## RYR2 (Ryanodine receptor 2), Macaca fascicularis

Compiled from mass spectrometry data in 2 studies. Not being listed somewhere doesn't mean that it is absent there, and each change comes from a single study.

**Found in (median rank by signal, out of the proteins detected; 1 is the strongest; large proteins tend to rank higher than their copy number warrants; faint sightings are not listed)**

cerebral cortex: no. 610 of 5300 (1 study)
spinal cord: no. 2100 of 5200 (1 study)

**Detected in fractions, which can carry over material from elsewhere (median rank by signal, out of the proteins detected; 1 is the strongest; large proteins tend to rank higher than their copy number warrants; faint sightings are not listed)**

cerebral cortex, synaptosomes: no. 2300 of 7900 (1 study)